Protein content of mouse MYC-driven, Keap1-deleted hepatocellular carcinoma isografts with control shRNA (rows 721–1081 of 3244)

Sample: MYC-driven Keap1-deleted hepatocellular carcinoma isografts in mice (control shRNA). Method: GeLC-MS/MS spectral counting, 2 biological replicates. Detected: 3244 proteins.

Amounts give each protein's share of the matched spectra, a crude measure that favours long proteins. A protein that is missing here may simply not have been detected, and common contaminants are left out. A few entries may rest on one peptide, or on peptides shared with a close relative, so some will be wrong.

Rank	Gene	Accession	Protein	Abundance (ppm)	Seen in
721	Aldh1a7	O35945	Aldehyde dehydrogenase, cytosolic 1	350	2/2
722	Psma4	Q9R1P0	Proteasome subunit alpha type-4	350	2/2
723	Chd4	Q6PDQ2	Chromodomain-helicase-DNA-binding protein 4	350	2/2
724	Ktn1	Q61595	Kinectin	350	2/2
725	Hint1	P70349	Adenosine 5'-monophosphoramidase HINT1	350	2/2
726	Sh3bgrl	Q9JJU8	Adapter Sh3bgrl	350	2/2
727	Rpl17	Q9CPR4	Large ribosomal subunit protein uL22	350	2/2
728	Gpx1	P11352	Glutathione peroxidase 1	350	2/2
729	Snx2	Q9CWK8	Sorting nexin-2	340	2/2
730	Ugt1a1	Q63886	UDP-glucuronosyltransferase 1A1	340	2/2
731	Pfkl	P12382	ATP-dependent 6-phosphofructokinase, liver type	340	2/2
732	Caprin1	Q60865	Caprin-1	340	2/2
733	Capns1	O88456	Calpain small subunit 1	340	2/2
734	Rps27l	Q6ZWY3	Small ribosomal subunit protein eS27-like	340	2/2
735	Cox5b	P19536	Cytochrome c oxidase subunit 5B, mitochondrial	340	2/2
736	Eci1	P42125	Enoyl-CoA delta isomerase 1, mitochondrial	340	2/2
737	Nudc	O35685	Nuclear migration protein nudC	340	2/2
738	Sfxn3	Q91V61	Sideroflexin-3	340	2/2
739	Tpsab1	Q02844	Tryptase	340	2/2
740	Hmgb2	P30681	High mobility group protein B2	340	2/2
741	Fdps	Q920E5	Farnesyl pyrophosphate synthase	340	2/2
742	Dlat	Q8BMF4	Dihydrolipoyllysine-residue acetyltransferase component of pyruvate dehydrogenase complex, mitochondrial	340	2/2
743	Ppp2cb	P62715	Serine/threonine-protein phosphatase 2A catalytic subunit beta isoform	340	2/2
744	Umps	P13439	Uridine 5'-monophosphate synthase	340	2/2
745	Ecpas	Q6PDI5	Proteasome adapter and scaffold protein ECM29	340	2/2
746	Ctnnb1	Q02248	Catenin beta-1	340	2/2
747	Snrpd3	P62320	Small nuclear ribonucleoprotein Sm D3	330	2/2
748	Dpysl3	Q62188	Dihydropyrimidinase-related protein 3	330	2/2
749	Rpl35	Q6ZWV7	Large ribosomal subunit protein uL29	330	2/2
750	Psmb3	Q9R1P1	Proteasome subunit beta type-3	330	2/2
751	Slc25a24	Q8BMD8	Mitochondrial adenyl nucleotide antiporter SLC25A24	330	2/2
752	Rplp2	P99027	Large ribosomal subunit protein P2	330	2/2
753	Mcm7	Q61881	DNA replication licensing factor MCM7	330	2/2
754	Ugt2b17	P17717	UDP-glucuronosyltransferase 2B17	330	2/2
755	Ube2n	P61089	Ubiquitin-conjugating enzyme E2 N	330	2/2
756	Mrc2	Q64449	C-type mannose receptor 2	330	2/2
757	Septin9	Q80UG5	Septin-9	330	2/2
758	Cnbp	P53996	CCHC-type zinc finger nucleic acid binding protein	330	2/2
759	Plin3	Q9DBG5	Perilipin-3	330	2/2
760	Iars2	Q8BIJ6	Isoleucine--tRNA ligase, mitochondrial	330	2/2
761	Snrpa	Q62189	U1 small nuclear ribonucleoprotein A	330	2/2
762	Cyb5b	Q9CQX2	Cytochrome b5 type B	330	2/2
763	Usp14	Q9JMA1	Ubiquitin carboxyl-terminal hydrolase 14	330	2/2
764	Ndufa9	Q9DC69	NADH dehydrogenase [ubiquinone] 1 alpha subcomplex subunit 9, mitochondrial	330	2/2
765	Ftcd	Q91XD4	Formimidoyltransferase-cyclodeaminase	330	2/2
766	Ces1	Q8VCC2	Liver carboxylesterase 1	330	2/2
767	Comt	O88587	Catechol O-methyltransferase	320	2/2
768	Xpnpep1	Q6P1B1	Xaa-Pro aminopeptidase 1	320	2/2
769	Uqcrb	Q9D855	Cytochrome b-c1 complex subunit 7	320	2/2
770	Snrpb	P27048	Small nuclear ribonucleoprotein-associated protein B	320	2/2
771	Lgals3bp	Q07797	Galectin-3-binding protein	320	2/2
772	Dnpep	Q9Z2W0	Aspartyl aminopeptidase	320	2/2
773	Ctsa	P16675	Lysosomal protective protein	320	2/2
774	Rpl36	P47964	Large ribosomal subunit protein eL36	320	2/2
775	Slc25a1	Q8JZU2	Tricarboxylate transport protein, mitochondrial	320	2/2
776	Psmd7	P26516	26S proteasome non-ATPase regulatory subunit 7	320	2/2
777	Sec22b	O08547	Vesicle-trafficking protein SEC22b	320	2/2
778	Arpc5	Q9CPW4	Actin-related protein 2/3 complex subunit 5	320	2/2
779	Atp5pd	Q9DCX2	ATP synthase peripheral stalk subunit d, mitochondrial	320	2/2
780	Rps5	P97461	Small ribosomal subunit protein uS7	320	2/2
781	Rpl32	P62911	Large ribosomal subunit protein eL32	320	2/2
782	Ppl	Q9R269	Periplakin	310	2/2
783	Dnaja2	Q9QYJ0	DnaJ homolog subfamily A member 2	310	2/2
784	Glo1	Q9CPU0	Lactoylglutathione lyase	310	2/2
785	Coro1c	Q9WUM4	Coronin-1C	310	2/2
786	Aimp1	P31230	Aminoacyl tRNA synthase complex-interacting multifunctional protein 1	310	2/2
787	Dbnl	Q62418	Drebrin-like protein	310	2/2
788	Fscn1	Q61553	Fascin	310	2/2
789	Ube2l3	P68037	Ubiquitin-conjugating enzyme E2 L3	310	2/2
790	Glrx	Q9QUH0	Glutaredoxin-1	310	2/2
791	Dctn1	O08788	Dynactin subunit 1	310	2/2
792	Ivd	Q9JHI5	Isovaleryl-CoA dehydrogenase, mitochondrial	310	2/2
793	Vapa	Q9WV55	Vesicle-associated membrane protein-associated protein A	310	2/2
794	Ttn	A2ASS6	Titin	310	2/2
795	Hexb	P20060	Beta-hexosaminidase subunit beta	310	2/2
796	Nap1l1	P28656	Nucleosome assembly protein 1-like 1	310	2/2
797	H3c2	P84228	Histone H3.2	310	2/2
798	Ddc	O88533	Aromatic-L-amino-acid decarboxylase	310	2/2
799	Nop58	Q6DFW4	Nucleolar protein 58	310	2/2
800	Eif5	P59325	Eukaryotic translation initiation factor 5	310	2/2
801	Srsf1	Q6PDM2	Serine/arginine-rich splicing factor 1	310	2/2
802	Ap2m1	P84091	AP-2 complex subunit mu	310	2/2
803	Smc1a	Q9CU62	Structural maintenance of chromosomes protein 1A	310	2/2
804	Rbbp7	Q60973	Histone-binding protein RBBP7	310	2/2
805	Cfh	P06909	Complement factor H	310	2/2
806	Naa15	Q80UM3	N-alpha-acetyltransferase 15, NatA auxiliary subunit	310	2/2
807	Cacybp	Q9CXW3	Calcyclin-binding protein	300	2/2
808	Ckb	Q04447	Creatine kinase B-type	300	2/2
809	Glrx3	Q9CQM9	Glutaredoxin-3	300	2/2
810	Capza1	P47753	F-actin-capping protein subunit alpha-1	300	2/2
811	Hars	SYHC_MOUSE	Histidine--tRNA ligase, cytoplasmic	300	2/2
812	Psma5	Q9Z2U1	Proteasome subunit alpha type-5	300	2/2
813	Cnpy2	Q9QXT0	Protein canopy homolog 2	300	2/2
814	Srrt	Q99MR6	Serrate RNA effector molecule homolog	300	2/2
815	Ola1	Q9CZ30	Obg-like ATPase 1	300	2/2
816	Snrpd1	P62315	Small nuclear ribonucleoprotein Sm D1	300	2/2
817	Atp5mf	P56135	ATP synthase F(0) complex subunit f, mitochondrial	300	2/2
818	Mcm4	P49717	DNA replication licensing factor MCM4	300	2/2
819	Me2	Q99KE1	NAD-dependent malic enzyme, mitochondrial	300	2/2
820	Bpnt1	Q9Z0S1	3'(2'),5'-bisphosphate nucleotidase 1	300	2/2
821	Mapre1	Q61166	Microtubule-associated protein RP/EB family member 1	300	2/2
822	Gsdmd	Q9D8T2	Gasdermin-D	300	2/2
823	Metap2	O08663	Methionine aminopeptidase 2	300	2/2
824	H1-0	P10922	Histone H1.0	300	2/2
825	Slc25a10	Q9QZD8	Mitochondrial dicarboxylate carrier	300	2/2
826	Huwe1	Q7TMY8	E3 ubiquitin-protein ligase HUWE1	300	2/2
827	Entpd2	O55026	Ectonucleoside triphosphate diphosphohydrolase 2	290	2/2
828	Rbp1	Q00915	Retinol-binding protein 1	290	2/2
829	Mlec	Q6ZQI3	Malectin	290	2/2
830	Lmnb2	P21619	Lamin-B2	290	2/2
831	St13	Q99L47	Hsc70-interacting protein	290	2/2
832	Ndufa13	Q9ERS2	NADH dehydrogenase [ubiquinone] 1 alpha subcomplex subunit 13	290	2/2
833	Abcc2	Q8VI47	ATP-binding cassette sub-family C member 2	290	2/2
834	P10404	P10404	MLV-related proviral Env polyprotein	290	2/2
835	Mtch2	Q791V5	Mitochondrial carrier homolog 2	290	2/2
836	Rhog	P84096	Rho-related GTP-binding protein RhoG	290	2/2
837	Lgmn	O89017	Legumain	290	2/2
838	Col1a1	P11087	Collagen alpha-1(I) chain	290	2/2
839	Ybx3	Q9JKB3	Y-box-binding protein 3	290	2/2
840	Ppic	P30412	Peptidyl-prolyl cis-trans isomerase C	290	2/2
841	Psme2	P97372	Proteasome activator complex subunit 2	290	2/2
842	Grhpr	Q91Z53	Glyoxylate reductase/hydroxypyruvate reductase	290	2/2
843	Eif3h	Q91WK2	Eukaryotic translation initiation factor 3 subunit H	290	2/2
844	Acat2	Q8CAY6	Acetyl-CoA acetyltransferase, cytosolic	290	2/2
845	Hgd	O09173	Homogentisate 1,2-dioxygenase	280	2/2
846	Man2a1	P27046	Alpha-mannosidase 2	280	2/2
847	Uqcrfs1	Q9CR68	Cytochrome b-c1 complex subunit Rieske, mitochondrial	280	2/2
848	Ubr4	A2AN08	E3 ubiquitin-protein ligase UBR4	280	2/2
849	Rab8b	P61028	Ras-related protein Rab-8B	280	2/2
850	Asph	Q8BSY0	Aspartyl/asparaginyl beta-hydroxylase	280	2/2
851	Igfbp7	Q61581	Insulin-like growth factor-binding protein 7	280	2/2
852	U2af1	Q9D883	Splicing factor U2AF 35 kDa subunit	280	2/2
853	Rbbp4	Q60972	Histone-binding protein RBBP4	280	2/2
854	Sucla2	Q9Z2I9	Succinate--CoA ligase [ADP-forming] subunit beta, mitochondrial	280	2/2
855	Smc3	Q9CW03	Structural maintenance of chromosomes protein 3	280	2/2
856	Ptges3	Q9R0Q7	Prostaglandin E synthase 3	280	2/2
857	Ehd1	Q9WVK4	EH domain-containing protein 1	280	2/2
858	Ipo4	Q8VI75	Importin-4	280	2/2
859	Erap1	Q9EQH2	Endoplasmic reticulum aminopeptidase 1	280	2/2
860	Hsd17b12	O70503	Very-long-chain 3-oxoacyl-CoA reductase	280	2/2
861	Capn1	O35350	Calpain-1 catalytic subunit	280	2/2
862	Yars1	Q91WQ3	Tyrosine--tRNA ligase, cytoplasmic	280	2/2
863	Snu13	Q9D0T1	NHP2-like protein 1	280	2/2
864	Apoa4	P06728	Apolipoprotein A-IV	280	2/2
865	Mcm6	P97311	DNA replication licensing factor MCM6	280	2/2
866	Pepd	Q11136	Xaa-Pro dipeptidase	280	2/2
867	Ppp2r1b	Q7TNP2	Serine/threonine-protein phosphatase 2A 65 kDa regulatory subunit A beta isoform	280	2/2
868	Pcyox1	Q9CQF9	Prenylcysteine oxidase 1	280	2/2
869	Fah	P35505	Fumarylacetoacetase	280	2/2
870	Psme3	P61290	Proteasome activator complex subunit 3	280	2/2
871	Snx5	Q9D8U8	Sorting nexin-5	280	2/2
872	Aebp1	Q640N1	Adipocyte enhancer-binding protein 1	280	2/2
873	Sf1	Q64213	Splicing factor 1	280	2/2
874	Anp32a	O35381	Acidic leucine-rich nuclear phosphoprotein 32 family member A	280	2/2
875	Sub1	P11031	Activated RNA polymerase II transcriptional coactivator p15	280	2/2
876	Mcm3	P25206	DNA replication licensing factor MCM3	280	2/2
877	Ssr4	Q62186	Translocon-associated protein subunit delta	280	2/2
878	Nop56	Q9D6Z1	Nucleolar protein 56	280	2/2
879	Mcm5	P49718	DNA replication licensing factor MCM5	270	2/2
880	Etfdh	Q921G7	Electron transfer flavoprotein-ubiquinone oxidoreductase, mitochondrial	270	2/2
881	Ube2v1	Q9CZY3	Ubiquitin-conjugating enzyme E2 variant 1	270	2/2
882	Adss2	P46664	Adenylosuccinate synthetase isozyme 2	270	2/2
883	Snx12	O70493	Sorting nexin-12	270	2/2
884	Fubp1	Q91WJ8	Far upstream element-binding protein 1	270	2/2
885	Slc25a11	Q9CR62	Mitochondrial 2-oxoglutarate/malate carrier protein	270	2/2
886	Hmgcl	P38060	Hydroxymethylglutaryl-CoA lyase, mitochondrial	270	2/2
887	Ptprc	P06800	Receptor-type tyrosine-protein phosphatase C	270	2/2
888	Farsa	Q8C0C7	Phenylalanine--tRNA ligase alpha subunit	270	2/2
889	Acsl1	P41216	Long-chain-fatty-acid--CoA ligase 1	270	2/2
890	FAM120A	Q6A0A9	Constitutive coactivator of PPAR-gamma-like protein 1	270	2/2
891	Ranbp2	Q9ERU9	E3 SUMO-protein ligase RanBP2	270	2/2
892	Glod4	Q9CPV4	Glyoxalase domain-containing protein 4	270	2/2
893	Lamb1	P02469	Laminin subunit beta-1	270	2/2
894	Psmd14	O35593	26S proteasome non-ATPase regulatory subunit 14	270	2/2
895	Galk1	Q9R0N0	Galactokinase	270	2/2
896	Maob	Q8BW75	Amine oxidase [flavin-containing] B	270	2/2
897	Suclg1	Q9WUM5	Succinate--CoA ligase [ADP/GDP-forming] subunit alpha, mitochondrial	270	2/2
898	Cdc37	Q61081	Hsp90 co-chaperone Cdc37	270	2/2
899	Vamp8	O70404	Vesicle-associated membrane protein 8	270	1/2
900	Eif2s2	Q99L45	Eukaryotic translation initiation factor 2 subunit 2	270	2/2
901	Rnf213	E9Q555	E3 ubiquitin-protein ligase RNF213	270	2/2
902	Mtpn	P62774	Myotrophin	270	2/2
903	Eef1b	O70251	Elongation factor 1-beta	270	2/2
904	Eif4g2	Q62448	Eukaryotic translation initiation factor 4 gamma 2	270	2/2
905	Eif3f	Q9DCH4	Eukaryotic translation initiation factor 3 subunit F	270	2/2
906	Dnm1l	Q8K1M6	Dynamin-1-like protein	270	2/2
907	Abcc3	B2RX12	ATP-binding cassette sub-family C member 3	270	2/2
908	Anxa13	Q99JG3	Annexin A13	270	2/2
909	Anp32b	Q9EST5	Acidic leucine-rich nuclear phosphoprotein 32 family member B	270	2/2
910	Cnot1	Q6ZQ08	CCR4-NOT transcription complex subunit 1	270	2/2
911	Bphl	Q8R164	Serine hydrolase BPHL	270	2/2
912	Hmgcs2	P54869	Hydroxymethylglutaryl-CoA synthase, mitochondrial	270	2/2
913	Txn	P10639	Thioredoxin	270	2/2
914	Bax	Q07813	Apoptosis regulator BAX	270	2/2
915	Hibch	Q8QZS1	3-hydroxyisobutyryl-CoA hydrolase, mitochondrial	270	2/2
916	Sar1a	P36536	Small COPII coat GTPase SAR1A	270	2/2
917	Csde1	Q91W50	Cold shock domain-containing protein E1	260	2/2
918	Shmt1	P50431	Serine hydroxymethyltransferase, cytosolic	260	2/2
919	Pfkp	Q9WUA3	ATP-dependent 6-phosphofructokinase, platelet type	260	2/2
920	Gnai3	Q9DC51	Guanine nucleotide-binding protein G(i) subunit alpha-3	260	2/2
921	Atl3	Q91YH5	Atlastin-3	260	2/2
922	Acad9	Q8JZN5	Complex I assembly factor ACAD9, mitochondrial	260	2/2
923	Cpne1	Q8C166	Copine-1	260	2/2
924	Rpl34	Q9D1R9	Large ribosomal subunit protein eL34	260	2/2
925	Fam49b	FA49B_MOUSE	Protein FAM49B	260	2/2
926	Pmpca	Q9DC61	Mitochondrial-processing peptidase subunit alpha	260	2/2
927	Stmn1	P54227	Stathmin	260	2/2
928	Pbld2	Q9CXN7	Phenazine biosynthesis-like domain-containing protein 2	260	2/2
929	Psmb4	P99026	Proteasome subunit beta type-4	260	2/2
930	Nucb1	Q02819	Nucleobindin-1	260	2/2
931	Ndufa12	Q7TMF3	NADH dehydrogenase [ubiquinone] 1 alpha subcomplex subunit 12	260	2/2
932	Rpl35a	O55142	Large ribosomal subunit protein eL33	260	2/2
933	Stat3	P42227	Signal transducer and activator of transcription 3	260	2/2
934	Gstm5	P48774	Glutathione S-transferase Mu 5	260	2/2
935	Hspa4l	P48722	Heat shock 70 kDa protein 4L	260	2/2
936	Slc25a12	CMC1_MOUSE	Calcium-binding mitochondrial carrier protein Aralar1	260	2/2
937	Kctd12	Q6WVG3	BTB/POZ domain-containing protein KCTD12	260	2/2
938	Erp44	Q9D1Q6	Endoplasmic reticulum resident protein 44	260	2/2
939	Stt3a	P46978	Dolichyl-diphosphooligosaccharide--protein glycosyltransferase subunit STT3A	260	2/2
940	Nsf	P46460	Vesicle-fusing ATPase	260	2/2
941	Ptrh2	Q8R2Y8	Peptidyl-tRNA hydrolase 2, mitochondrial	260	2/2
942	Cnn2	Q08093	Calponin-2	260	2/2
943	Cfl2	P45591	Cofilin-2	260	2/2
944	Capn2	O08529	Calpain-2 catalytic subunit	260	2/2
945	Ranbp1	P34022	Ran-specific GTPase-activating protein	260	2/2
946	Ctnnd1	P30999	Catenin delta-1	250	2/2
947	Myh14	Q6URW6	Myosin-14	250	2/2
948	Anxa11	P97384	Annexin A11	250	2/2
949	Prps1	Q9D7G0	Ribose-phosphate pyrophosphokinase 1	250	2/2
950	Arhgdib	Q61599	Rho GDP-dissociation inhibitor 2	250	2/2
951	Gatm	Q9D964	Glycine amidinotransferase, mitochondrial	250	2/2
952	Mogs	Q80UM7	Mannosyl-oligosaccharide glucosidase	250	2/2
953	Manf	Q9CXI5	Mesencephalic astrocyte-derived neurotrophic factor	250	2/2
954	Usp7	Q6A4J8	Ubiquitin carboxyl-terminal hydrolase 7	250	2/2
955	Cope	O89079	Coatomer subunit epsilon	250	2/2
956	Serpinc1	P32261	Antithrombin-III	250	2/2
957	Api5	O35841	Apoptosis inhibitor 5	250	2/2
958	Ilk	O55222	Scaffold protein ILK	250	2/2
959	Plg	P20918	Plasminogen	250	2/2
960	Vdac3	Q60931	Non-selective voltage-gated ion channel VDAC3	250	2/2
961	Hacl1	Q9QXE0	2-hydroxyacyl-CoA lyase 1	250	2/2
962	Oat	P29758	Ornithine aminotransferase, mitochondrial	250	2/2
963	Vill	Q91YD6	Villin-like protein	250	2/2
964	Myo6	Q64331	Unconventional myosin-VI	250	2/2
965	Kng1	O08677	Kininogen-1	250	2/2
966	Rad23b	P54728	UV excision repair protein RAD23 homolog B	250	2/2
967	Fmo1	P50285	Flavin-containing monooxygenase 1	250	2/2
968	Phpt1	Q9DAK9	14 kDa phosphohistidine phosphatase	250	2/2
969	Eif4e	P63073	Eukaryotic translation initiation factor 4E	250	2/2
970	Ak1	Q9R0Y5	Adenylate kinase isoenzyme 1	240	2/2
971	Aacs	Q9D2R0	Acetoacetyl-CoA synthetase	240	2/2
972	Pdlim1	O70400	PDZ and LIM domain protein 1	240	2/2
973	Nnt	Q61941	NAD(P) transhydrogenase, mitochondrial	240	2/2
974	Nln	Q91YP2	Neurolysin, mitochondrial	240	2/2
975	Crk	Q64010	Adapter molecule crk	240	2/2
976	Psmb7	P70195	Proteasome subunit beta type-7	240	2/2
977	Nup93	Q8BJ71	Nuclear pore complex protein Nup93	240	2/2
978	Plxnb2	B2RXS4	Plexin-B2	240	2/2
979	Cyb5a	P56395	Cytochrome b5	240	2/2
980	Cops4	O88544	COP9 signalosome complex subunit 4	240	2/2
981	Ehd4	Q9EQP2	EH domain-containing protein 4	240	2/2
982	Tomm70	Q9CZW5	Mitochondrial import receptor subunit TOM70	240	2/2
983	Fkbp10	Q61576	Peptidyl-prolyl cis-trans isomerase FKBP10	240	2/2
984	Isyna1	Q9JHU9	Inositol-3-phosphate synthase 1	240	2/2
985	Pdcd6	P12815	Programmed cell death protein 6	240	2/2
986	Itgb2	P11835	Integrin beta-2	240	2/2
987	Tomm22	Q9CPQ3	Mitochondrial import receptor subunit TOM22 homolog	240	2/2
988	Cops2	P61202	COP9 signalosome complex subunit 2	240	2/2
989	Cpt1a	P97742	Carnitine O-palmitoyltransferase 1, liver isoform	240	2/2
990	Actr1a	P61164	Alpha-centractin	240	2/2
991	Ndufa8	Q9DCJ5	NADH dehydrogenase [ubiquinone] 1 alpha subcomplex subunit 8	240	2/2
992	Cyp2c40	P56657	Cytochrome P450 2C40	240	2/2
993	Tjp2	Q9Z0U1	Tight junction protein 2	240	2/2
994	Lman2	Q9DBH5	Vesicular integral-membrane protein VIP36	240	2/2
995	Bub3	Q9WVA3	Mitotic checkpoint protein BUB3	240	2/2
996	Abat	P61922	4-aminobutyrate aminotransferase, mitochondrial	240	2/2
997	Snx6	Q6P8X1	Sorting nexin-6	240	2/2
998	Serpinb1a	Q9D154	Leukocyte elastase inhibitor A	240	2/2
999	Ptma	P26350	Prothymosin alpha	230	2/2
1000	Tbca	P48428	Tubulin-specific chaperone A	230	2/2
1001	Itih4	A6X935	Inter alpha-trypsin inhibitor, heavy chain 4	230	2/2
1002	Top2b	Q64511	DNA topoisomerase 2-beta	230	2/2
1003	Rps28	P62858	Small ribosomal subunit protein eS28	230	2/2
1004	Eif4g3	Q80XI3	Eukaryotic translation initiation factor 4 gamma 3	230	2/2
1005	Clip1	Q922J3	CAP-Gly domain-containing linker protein 1	230	2/2
1006	Pitpna	P53810	Phosphatidylinositol transfer protein alpha isoform	230	2/2
1007	Ca3	P16015	Carbonic anhydrase 3	230	2/2
1008	Nsfl1c	Q9CZ44	NSFL1 cofactor p47	230	2/2
1009	Uqcrq	Q9CQ69	Cytochrome b-c1 complex subunit 8	230	1/2
1010	Uba2	Q9Z1F9	SUMO-activating enzyme subunit 2	230	2/2
1011	Atp5mg	Q9CPQ8	ATP synthase F(0) complex subunit g, mitochondrial	230	2/2
1012	Mcm2	P97310	DNA replication licensing factor MCM2	230	2/2
1013	Prkcsh	O08795	Glucosidase 2 subunit beta	230	2/2
1014	Cul3	Q9JLV5	Cullin-3	230	2/2
1015	Kpna2	P52293	Importin subunit alpha-1	230	2/2
1016	Akr1c18	Q8K023	Aldo-keto reductase family 1 member C18	230	2/2
1017	Timm44	O35857	Mitochondrial import inner membrane translocase subunit TIM44	230	2/2
1018	Stoml2	Q99JB2	Stomatin-like protein 2, mitochondrial	230	2/2
1019	C1qbp	O35658	Complement component 1 Q subcomponent-binding protein, mitochondrial	230	2/2
1020	Mpc2	Q9D023	Mitochondrial pyruvate carrier 2	230	2/2
1021	Pdha1	P35486	Pyruvate dehydrogenase E1 component subunit alpha, somatic form, mitochondrial	230	2/2
1022	Napa	Q9DB05	Alpha-soluble NSF attachment protein	230	2/2
1023	Dhrs1	Q99L04	Dehydrogenase/reductase SDR family member 1	230	2/2
1024	Alad	P10518	Delta-aminolevulinic acid dehydratase	230	2/2
1025	Ndufs2	Q91WD5	NADH dehydrogenase [ubiquinone] iron-sulfur protein 2, mitochondrial	230	2/2
1026	U2af2	P26369	Splicing factor U2AF 65 kDa subunit	230	2/2
1027	Elob	P62869	Elongin-B	230	2/2
1028	Apeh	APEH_MOUSE	Acylamino-acid-releasing enzyme	230	2/2
1029	Acot7	Q91V12	Cytosolic acyl coenzyme A thioester hydrolase	230	2/2
1030	Snrpa1	P57784	U2 small nuclear ribonucleoprotein A'	220	2/2
1031	Wars1	P32921	Tryptophan--tRNA ligase, cytoplasmic	220	2/2
1032	Stard10	PCTL_MOUSE	PCTP-like protein	220	2/2
1033	Pafah1b1	P63005	Platelet-activating factor acetylhydrolase IB subunit beta	220	2/2
1034	Idi1	P58044	Isopentenyl-diphosphate Delta-isomerase 1	220	2/2
1035	Picalm	Q7M6Y3	Phosphatidylinositol-binding clathrin assembly protein	220	2/2
1036	Uchl3	Q9JKB1	Ubiquitin carboxyl-terminal hydrolase isozyme L3	220	2/2
1037	F13a1	Q8BH61	Coagulation factor XIII A chain	220	2/2
1038	Ctps1	P70698	CTP synthase 1	220	2/2
1039	Galm	Q8K157	Galactose mutarotase	220	2/2
1040	Ptbp3	Q8BHD7	Polypyrimidine tract-binding protein 3	220	2/2
1041	Erh	P84089	Enhancer of rudimentary homolog	220	2/2
1042	Pmpcb	Q9CXT8	Mitochondrial-processing peptidase subunit beta	220	2/2
1043	Btf3	Q64152	Transcription factor BTF3	220	2/2
1044	Fis1	Q9CQ92	Mitochondrial fission 1 protein	220	2/2
1045	Fabp1	P12710	Fatty acid-binding protein, liver	220	2/2
1046	Cbx3	P23198	Chromobox protein homolog 3	220	2/2
1047	Gfpt1	P47856	Glutamine--fructose-6-phosphate aminotransferase [isomerizing] 1	220	2/2
1048	Itgav	P43406	Integrin alpha-V	220	2/2
1049	Scpep1	Q920A5	Retinoid-inducible serine carboxypeptidase	220	2/2
1050	Rac2	Q05144	Ras-related C3 botulinum toxin substrate 2	220	2/2
1051	Snrnp70	Q62376	U1 small nuclear ribonucleoprotein 70 kDa	220	2/2
1052	Chdh	Q8BJ64	Choline dehydrogenase, mitochondrial	210	2/2
1053	Fam162a	Q9D6U8	Protein FAM162A	210	2/2
1054	Kyat1	Q8BTY1	Kynurenine--oxoglutarate transaminase 1	210	2/2
1055	Sar1b	Q9CQC9	Small COPII coat GTPase SAR1B	210	2/2
1056	Ces1e	Q64176	Carboxylesterase 1E	210	2/2
1057	Aldh6a1	Q9EQ20	Methylmalonate-semialdehyde/malonate-semialdehyde dehydrogenase [acylating], mitochondrial	210	2/2
1058	Acox1	Q9R0H0	Peroxisomal acyl-coenzyme A oxidase 1	210	2/2
1059	CN166_MOUSE	CN166_MOUSE	UPF0568 protein C14orf166 homolog	210	2/2
1060	Ptk7	Q8BKG3	Inactive tyrosine-protein kinase 7	210	2/2
1061	Mta2	Q9R190	Metastasis-associated protein MTA2	210	2/2
1062	Ap1g1	P22892	AP-1 complex subunit gamma-1	210	2/2
1063	Idh3g	P70404	Isocitrate dehydrogenase [NAD] subunit gamma 1, mitochondrial	210	2/2
1064	Prpf6	Q91YR7	Pre-mRNA-processing factor 6	210	2/2
1065	P4ha1	Q60715	Prolyl 4-hydroxylase subunit alpha-1	210	2/2
1066	Atp2a1	Q8R429	Sarcoplasmic/endoplasmic reticulum calcium ATPase 1	210	2/2
1067	Impa1	O55023	Inositol monophosphatase 1	210	2/2
1068	Grn	P28798	Progranulin	210	2/2
1069	Ndufa7	Q9Z1P6	NADH dehydrogenase [ubiquinone] 1 alpha subcomplex subunit 7	210	2/2
1070	Ube2v2	Q9D2M8	Ubiquitin-conjugating enzyme E2 variant 2	210	2/2
1071	Rab6a	P35279	Ras-related protein Rab-6A	210	2/2
1072	Arhgap1	Q5FWK3	Rho GTPase-activating protein 1	210	2/2
1073	Nap1l4	Q78ZA7	Nucleosome assembly protein 1-like 4	210	2/2
1074	Ndufc2	Q9CQ54	NADH dehydrogenase [ubiquinone] 1 subunit C2	210	2/2
1075	Srsf6	Q3TWW8	Serine/arginine-rich splicing factor 6	210	2/2
1076	Ptrf	PTRF_MOUSE	Polymerase I and transcript release factor	210	2/2
1077	Cab39	Q06138	Calcium-binding protein 39	210	2/2
1078	Crip2	Q9DCT8	Cysteine-rich protein 2	210	2/2
1079	Atad3	ATAD3_MOUSE	ATPase family AAA domain-containing protein 3	210	2/2
1080	Ddt	O35215	D-dopachrome decarboxylase	210	2/2
1081	Luc7l2	Q7TNC4	Putative RNA-binding protein Luc7-like 2	210	2/2